## Proteins of postmortem human posterior cingulate cortex from control brains [1-287 of 6324]

Posterior cingulate cortex was collected at autopsy from control individuals without neurodegenerative disease, and whole-tissue lysates were profiled by label-free data-independent acquisition mass spectrometry. The samples were a comparison region in a study of progressive supranuclear palsy, a tauopathy that damages some brain areas more than others.

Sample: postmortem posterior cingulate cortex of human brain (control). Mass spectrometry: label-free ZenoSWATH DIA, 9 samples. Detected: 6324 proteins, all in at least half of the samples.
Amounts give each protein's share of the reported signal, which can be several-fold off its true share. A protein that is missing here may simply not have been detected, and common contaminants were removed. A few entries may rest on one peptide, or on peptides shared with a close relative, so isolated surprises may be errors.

HBB (Hemoglobin subunit beta): 1.2%; ACTB/ACTG1 (Actin, cytoplasmic 1): 0.86%; GAPDH (Glyceraldehyde-3-phosphate dehydrogenase): 0.75%; TUBA4A (Tubulin alpha-4A chain): 0.73%; TUBA1A (Tubulin alpha-1A chain): 0.72%; TUBB3 (Tubulin beta-3 chain): 0.71%; PLP1 (Myelin proteolipid protein): 0.67%; MBP (Myelin basic protein): 0.67%; STXBP1 (Syntaxin-binding protein 1): 0.65%; HBA1 (Hemoglobin subunit alpha): 0.63%.
CKB (Creatine kinase B-type): 0.62%; TUBB4A (Tubulin beta-4A chain): 0.59%; ATP1A3 (Sodium/potassium-transporting ATPase subunit alpha-3): 0.58%; GFAP (Glial fibrillary acidic protein): 0.56%; DPYSL2 (Dihydropyrimidinase-related protein 2): 0.54%; ATP5F1A (ATP synthase F(1) complex subunit alpha, mitochondrial): 0.53%; GNB1 (Guanine nucleotide-binding protein G(I)/G(S)/G(T) subunit beta-1): 0.53%; NEFM (Neurofilament medium polypeptide): 0.51%; ALDOA (Fructose-bisphosphate aldolase A): 0.49%; SLC25A6 (ADP/ATP translocase 3): 0.48%.
PPIA (Peptidyl-prolyl cis-trans isomerase A): 0.48%; UCHL1 (Ubiquitin carboxyl-terminal hydrolase isozyme L1): 0.47%; PKM (Pyruvate kinase PKM): 0.46%; GNAO1 (Guanine nucleotide-binding protein G(o) subunit alpha): 0.46%; CNP (2',3'-cyclic-nucleotide 3'-phosphodiesterase): 0.45%; THY1 (Thy-1 membrane glycoprotein): 0.45%; MDH2 (Malate dehydrogenase, mitochondrial): 0.44%; ATP5F1B (ATP synthase F(1) complex subunit beta, mitochondrial): 0.44%; LDHB (L-lactate dehydrogenase B chain): 0.43%; HSPA8 (Heat shock cognate 71 kDa protein): 0.42%.
YWHAZ (14-3-3 protein zeta/delta): 0.41%; H4C1 (Histone H4): 0.41%; TUBB2A (Tubulin beta-2A chain): 0.4%; YWHAE (14-3-3 protein epsilon): 0.4%; STX1B (Syntaxin-1B): 0.4%; H2BC11/H2BC17/H2BC3/… (Histone H2B type 1-J): 0.4%; MT-CO2 (Cytochrome c oxidase subunit 2): 0.39%; NEFL (Neurofilament light polypeptide): 0.39%; ENO1 (Alpha-enolase): 0.38%; GPM6A (Neuronal membrane glycoprotein M6-a): 0.38%.
EEF1A2 (Elongation factor 1-alpha 2): 0.37%; ENO2 (Gamma-enolase): 0.37%; YWHAG (14-3-3 protein gamma): 0.36%; PGK1 (Phosphoglycerate kinase 1): 0.36%; HSP90AA1 (Heat shock protein HSP 90-alpha): 0.34%; ATP1A1 (Sodium/potassium-transporting ATPase subunit alpha-1): 0.34%; PRDX2 (Peroxiredoxin-2): 0.33%; PRDX1 (Peroxiredoxin-1): 0.33%; ATP1B1 (Sodium/potassium-transporting ATPase subunit beta-1): 0.32%; CD9 (CD9 antigen): 0.31%.
SNCA (Alpha-synuclein): 0.31%; TUBA4B (Tubulin-like protein alpha-4B): 0.3%; TPI1 (Triosephosphate isomerase): 0.3%; MDH1 (Malate dehydrogenase, cytoplasmic): 0.3%; H3-7 (Histone H3-7): 0.3%; CLTC (Clathrin heavy chain 1): 0.29%; SYN1 (Synapsin-1): 0.29%; CAMK2A (Calcium/calmodulin-dependent protein kinase type II subunit alpha): 0.29%; CKMT1A (Creatine kinase U-type, mitochondrial): 0.28%; TUBA8 (Tubulin alpha-8 chain): 0.28%.
GOT2 (Aspartate aminotransferase, mitochondrial): 0.28%; H2AX (Histone H2AX): 0.28%; ALB (Albumin): 0.27%; CD47 (Leukocyte surface antigen CD47): 0.27%; UBB/UBC (Polyubiquitin-B): 0.26%; RAB3A (Ras-related protein Rab-3A): 0.26%; PARK7 (Parkinson disease protein 7): 0.26%; HK1 (Hexokinase-1): 0.26%; INA (Alpha-internexin): 0.25%; VDAC2 (Non-selective voltage-gated ion channel VDAC2): 0.25%.
SLC25A3 (Solute carrier family 25 member 3): 0.25%; TUBB (Tubulin beta chain): 0.25%; ALDOC (Fructose-bisphosphate aldolase C): 0.25%; RAB14 (Ras-related protein Rab-14): 0.24%; DNM1 (Dynamin-1): 0.24%; GLUL (Glutamine synthetase): 0.23%; MOG (Myelin-oligodendrocyte glycoprotein): 0.23%; LDHA (L-lactate dehydrogenase A chain): 0.23%; EIF4A2 (Eukaryotic initiation factor 4A-II): 0.23%; NSF (Vesicle-fusing ATPase): 0.22%.
ACO2 (Aconitate hydratase, mitochondrial): 0.22%; COX4I1 (Cytochrome c oxidase subunit 4 isoform 1, mitochondrial): 0.22%; PEBP1 (Phosphatidylethanolamine-binding protein 1): 0.22%; GDI2 (Rab GDP dissociation inhibitor beta): 0.22%; CNTN1 (Contactin-1): 0.22%; TUBB4B (Tubulin beta-4B chain): 0.21%; VCAN (Versican core protein): 0.21%; ATP6V1A (V-type proton ATPase catalytic subunit A): 0.21%; RAB10 (Ras-related protein Rab-10): 0.21%; NCAM1 (Neural cell adhesion molecule 1): 0.21%.
FTH1 (Ferritin heavy chain): 0.21%; RAC1 (Ras-related C3 botulinum toxin substrate 1): 0.21%; VDAC1 (Non-selective voltage-gated ion channel VDAC1): 0.21%; TUBB6 (Tubulin beta-6 chain): 0.21%; SPTAN1 (Spectrin alpha chain, non-erythrocytic 1): 0.21%; VAMP1 (Vesicle-associated membrane protein 1): 0.2%; SLC25A4 (ADP/ATP translocase 1): 0.2%; SNCB (Beta-synuclein): 0.2%; PRDX6 (Peroxiredoxin-6): 0.19%; ATP5PO (ATP synthase peripheral stalk subunit OSCP, mitochondrial): 0.19%.
MIF (Macrophage migration inhibitory factor): 0.19%; PGAM1 (Phosphoglycerate mutase 1): 0.19%; NME2 (Nucleoside diphosphate kinase B): 0.19%; PPP3CA (Protein phosphatase 3 catalytic subunit alpha): 0.19%; ATP5F1D (ATP synthase F(1) complex subunit delta, mitochondrial): 0.19%; GLUD1 (Glutamate dehydrogenase 1, mitochondrial): 0.19%; SPTBN1 (Spectrin beta chain, non-erythrocytic 1): 0.19%; VDAC3 (Non-selective voltage-gated ion channel VDAC3): 0.19%; PRDX3 (Thioredoxin-dependent peroxide reductase, mitochondrial): 0.18%; GOT1 (Aspartate aminotransferase, cytoplasmic): 0.18%.
YWHAB (14-3-3 protein beta/alpha): 0.18%; PRDX5 (Peroxiredoxin-5, mitochondrial): 0.18%; DDAH1 (N(G),N(G)-dimethylarginine dimethylaminohydrolase 1): 0.18%; DPYSL4 (Dihydropyrimidinase-related protein 4): 0.18%; GPM6B (Neuronal membrane glycoprotein M6-b): 0.18%; TRAP1 (Heat shock protein 75 kDa, mitochondrial): 0.18%; HSPD1 (60 kDa heat shock protein, mitochondrial): 0.17%; SLC1A3 (Excitatory amino acid transporter 1): 0.17%; SYP (Synaptophysin): 0.17%; QDPR (Dihydropteridine reductase): 0.17%.
SYN2 (Synapsin-2): 0.16%; UQCRC1 (Cytochrome b-c1 complex subunit 1, mitochondrial): 0.16%; GNAI2 (Guanine nucleotide-binding protein G(i) subunit alpha-2): 0.16%; SEPTIN7 (Septin-7): 0.16%; GDI1 (Rab GDP dissociation inhibitor alpha): 0.16%; SYNGR1 (Synaptogyrin-1): 0.16%; IDH2 (Isocitrate dehydrogenase [NADP], mitochondrial): 0.15%; ATP5F1C (ATP synthase F(1) complex subunit gamma, mitochondrial): 0.15%; GPI (Glucose-6-phosphate isomerase): 0.15%; AQP4 (Aquaporin-4): 0.15%.
SEPTIN11 (Septin-11): 0.15%; TKTL2 (Transketolase-like protein 2): 0.15%; DNM3 (Dynamin-3): 0.15%; HSP90AB1 (Heat shock protein HSP 90-beta): 0.15%; LGALS1 (Galectin-1): 0.15%; SLC1A2 (Excitatory amino acid transporter 2): 0.15%; IGHG1 (Immunoglobulin heavy constant gamma 1): 0.15%; NDRG2 (Protein NDRG2): 0.15%; H3C1/H3-3A/H3-4/… (Histone H3.1): 0.15%; CRMP1 (Dihydropyrimidinase-related protein 1): 0.14%.
SEPTIN5 (Septin-5): 0.14%; COX6C (Cytochrome c oxidase subunit 6C): 0.14%; ATP1A2 (Sodium/potassium-transporting ATPase subunit alpha-2): 0.14%; YWHAH (14-3-3 protein eta): 0.14%; ACOT7 (Cytosolic acyl coenzyme A thioester hydrolase): 0.14%; TKT (Transketolase): 0.14%; CS (Citrate synthase, mitochondrial): 0.14%; UBE2N (Ubiquitin-conjugating enzyme E2 N): 0.14%; CDC42 (Cell division control protein 42 homolog): 0.14%; HSPA1A/HSPA1B (Heat shock 70 kDa protein 1A): 0.13%.
VIM (Vimentin): 0.13%; CTSD (Cathepsin D): 0.13%; STX1A (Syntaxin-1A): 0.13%; DLST (Dihydrolipoyllysine-residue succinyltransferase component of 2-oxoglutarate dehydrogenase complex, mitochondrial): 0.13%; ATP6V0D1 (V-type proton ATPase subunit d 1): 0.13%; SOD1 (Superoxide dismutase [Cu-Zn]): 0.13%; ATP6V0A1 (V-type proton ATPase 116 kDa subunit a 1): 0.13%; SH3GL2 (Endophilin-A1): 0.13%; PTPRZ1 (Receptor-type tyrosine-protein phosphatase zeta): 0.13%; ENO3 (Beta-enolase): 0.13%.
FTL (Ferritin light chain): 0.13%; PCMT1 (Protein-L-isoaspartate(D-aspartate) O-methyltransferase): 0.13%; SLC25A5 (ADP/ATP translocase 2): 0.13%; GNB2 (Guanine nucleotide-binding protein G(I)/G(S)/G(T) subunit beta-2): 0.13%; AP2S1 (AP-2 complex subunit sigma): 0.13%; AMPH (Amphiphysin): 0.13%; TNR (Tenascin-R): 0.12%; SLC17A7 (Vesicular glutamate transporter 1): 0.12%; RHOA (Transforming protein RhoA): 0.12%; VAMP2 (Vesicle-associated membrane protein 2): 0.12%.
VSNL1 (Visinin-like protein 1): 0.12%; RAN (GTP-binding nuclear protein Ran): 0.12%; CBR1 (Carbonyl reductase [NADPH] 1): 0.12%; SIRPA (Tyrosine-protein phosphatase non-receptor type substrate 1): 0.12%; ALDH2 (Aldehyde dehydrogenase, mitochondrial): 0.12%; AP2M1 (AP-2 complex subunit mu): 0.12%; CEND1 (Cell cycle exit and neuronal differentiation protein 1): 0.12%; EPB41L3 (Band 4.1-like protein 3): 0.12%; RTN3 (Reticulon-3): 0.11%; SYNGR3 (Synaptogyrin-3): 0.11%.
ATP5MG (ATP synthase F(0) complex subunit g, mitochondrial): 0.11%; MAPK15 (Mitogen-activated protein kinase 15): 0.11%; ANXA6 (Annexin A6): 0.11%; PSAP (Prosaposin): 0.11%; CISD1 (CDGSH iron-sulfur domain-containing protein 1): 0.11%; COL1A1 (Collagen alpha-1(I) chain): 0.11%; SYT1 (Synaptotagmin-1): 0.11%; CFL1 (Cofilin-1): 0.11%; NPTN (Neuroplastin): 0.11%; HSP90B1 (Endoplasmin): 0.11%.
CA2 (Carbonic anhydrase 2): 0.11%; HSPA9 (Stress-70 protein, mitochondrial): 0.11%; PYGB (Glycogen phosphorylase, brain form): 0.11%; NAPB (Beta-soluble NSF attachment protein): 0.11%; GLS (Glutaminase kidney isoform, mitochondrial): 0.11%; GXYLT1 (Glucoside xylosyltransferase 1): 0.11%; ATP6V1B2 (V-type proton ATPase subunit B, brain isoform): 0.11%; AP2B1 (AP-2 complex subunit beta): 0.11%; KLC1 (Kinesin light chain 1): 0.11%; CYC1 (Cytochrome c1, heme protein, mitochondrial): 0.11%.
SFN (14-3-3 protein sigma): 0.11%; RTN1 (Reticulon-1): 0.11%; FABP3 (Fatty acid-binding protein, heart): 0.1%; SEPTIN3 (Neuronal-specific septin-3): 0.1%; TPPP (Tubulin polymerization-promoting protein): 0.1%; MAPK1 (Mitogen-activated protein kinase 1): 0.099%; ARF5 (ADP-ribosylation factor 5): 0.098%; NTM (Neurotrimin): 0.098%; PDHB (Pyruvate dehydrogenase E1 component subunit beta, mitochondrial): 0.098%; NFASC (Neurofascin): 0.098%.
SV2B (Synaptic vesicle glycoprotein 2B): 0.098%; RAP1A (Ras-related protein Rap-1A): 0.097%; GSN (Gelsolin): 0.097%; OXCT1 (Succinyl-CoA:3-ketoacid coenzyme A transferase 1, mitochondrial): 0.096%; IGSF8 (Immunoglobulin superfamily member 8): 0.096%; ALDH5A1 (Succinate-semialdehyde dehydrogenase, mitochondrial): 0.096%; ATP5PB (ATP synthase peripheral stalk subunit b, mitochondrial): 0.095%; PPP2R1A (Serine/threonine-protein phosphatase 2A 65 kDa regulatory subunit A alpha isoform): 0.095%; CRYM (Ketimine reductase mu-crystallin): 0.094%; FBXO2 (F-box only protein 2): 0.094%.
ATP2B2 (Plasma membrane calcium-transporting ATPase 2): 0.094%; LANCL1 (Glutathione S-transferase LANCL1): 0.094%; SIRT2 (NAD-dependent protein deacetylase sirtuin-2): 0.092%; SOD2 (Superoxide dismutase [Mn], mitochondrial): 0.092%; ALDH6A1 (Methylmalonate-semialdehyde/malonate-semialdehyde dehydrogenase [acylating], mitochondrial): 0.09%; HAPLN2 (Hyaluronan and proteoglycan link protein 2): 0.09%; MAG (Myelin-associated glycoprotein): 0.09%; SUCLA2 (Succinate--CoA ligase [ADP-forming] subunit beta, mitochondrial): 0.089%; SNAP91 (Clathrin coat assembly protein AP180): 0.088%; HSPE1 (10 kDa heat shock protein, mitochondrial): 0.087%.
H2BC12/H2BC12L/H2BC5/… (Histone H2B type 1-K): 0.087%; PHB1 (Prohibitin 1): 0.087%; CADM2 (Cell adhesion molecule 2): 0.087%; TUFM (Elongation factor Tu, mitochondrial): 0.087%; ATP6V1E1 (V-type proton ATPase subunit E 1): 0.086%; EPM2AIP1 (EPM2A-interacting protein 1): 0.086%; SLC25A11 (Mitochondrial 2-oxoglutarate/malate carrier protein): 0.086%; NDUFA4 (Cytochrome c oxidase subunit NDUFA4): 0.085%; MAPRE3 (Microtubule-associated protein RP/EB family member 3): 0.085%; SNCG (Gamma-synuclein): 0.085%.
UQCRFS1 (Cytochrome b-c1 complex subunit Rieske, mitochondrial): 0.084%; ANXA5 (Annexin A5): 0.084%; ARHGDIA (Rho GDP-dissociation inhibitor 1): 0.084%; GATD3 (Glutamine amidotransferase-like class 1 domain-containing protein 3, mitochondrial): 0.083%; NDUFS1 (NADH-ubiquinone oxidoreductase 75 kDa subunit, mitochondrial): 0.083%; DLAT (Dihydrolipoyllysine-residue acetyltransferase component of pyruvate dehydrogenase complex, mitochondrial): 0.083%; IDH3A (Isocitrate dehydrogenase [NAD] subunit alpha, mitochondrial): 0.083%; CD81 (CD81 antigen): 0.082%; RAB3C (Ras-related protein Rab-3C): 0.081%; CAMK2B (Calcium/calmodulin-dependent protein kinase type II subunit beta): 0.081%.
RAB6B (Ras-related protein Rab-6B): 0.081%; DLD (Dihydrolipoyl dehydrogenase, mitochondrial): 0.081%; RAP2A (Ras-related protein Rap-2a): 0.08%; ATP5MF (ATP synthase F(0) complex subunit f, mitochondrial): 0.08%; CNDP2 (Cytosolic non-specific dipeptidase): 0.08%; MAP1B (Microtubule-associated protein 1B): 0.08%; FABP7 (Fatty acid-binding protein, brain): 0.079%; ATP1B2 (Sodium/potassium-transporting ATPase subunit beta-2): 0.079%; HPRT1 (Hypoxanthine-guanine phosphoribosyltransferase): 0.079%; SNAP25 (Synaptosomal-associated protein 25): 0.077%.
PRRT2 (Proline-rich transmembrane protein 2): 0.077%; SCRN1 (Secernin-1): 0.077%; EZR (Ezrin): 0.077%; ADD2 (Beta-adducin): 0.076%; UBA1 (Ubiquitin-like modifier-activating enzyme 1): 0.076%; RHOB (Rho-related GTP-binding protein RhoB): 0.076%; PDHA1 (Pyruvate dehydrogenase E1 component subunit alpha, somatic form, mitochondrial): 0.075%; GSTM3 (Glutathione S-transferase Mu 3): 0.075%; RALA (Ras-related protein Ral-A): 0.074%; UQCRC2 (Cytochrome b-c1 complex subunit 2, mitochondrial): 0.074%.
FSCN1 (Fascin): 0.073%; PFKM (ATP-dependent 6-phosphofructokinase, muscle type): 0.073%; NDUFB11 (NADH dehydrogenase [ubiquinone] 1 beta subcomplex subunit 11, mitochondrial): 0.073%; HSP90AB4P (Putative heat shock protein HSP 90-beta 4): 0.073%; COL1A2 (Collagen alpha-2(I) chain): 0.073%; CAPZA2 (F-actin-capping protein subunit alpha-2): 0.072%; H1-4 (Histone H1.4): 0.072%; YWHAQ (14-3-3 protein theta): 0.072%; PHYHIP (Phytanoyl-CoA hydroxylase-interacting protein): 0.072%; SEPTIN2 (Septin-2): 0.071%.
RAB1A (Ras-related protein Rab-1A): 0.071%; SUCLG1 (Succinate--CoA ligase [ADP/GDP-forming] subunit alpha, mitochondrial): 0.071%; MAL2 (Protein MAL2): 0.071%; BCAN (Brevican core protein): 0.071%; RAB5B (Ras-related protein Rab-5B): 0.071%; XPNPEP3 (Xaa-Pro aminopeptidase 3): 0.07%; DNAJC5 (DnaJ homolog subfamily C member 5): 0.07%.

Blood hemoglobin leads the list, as expected for unperfused postmortem tissue. The myelin proteins PLP1, MBP and CNP rank high alongside neuronal markers such as beta-III tubulin, neurofilaments M and L, and STXBP1, so the dissected tissue likely included some white matter along with grey matter.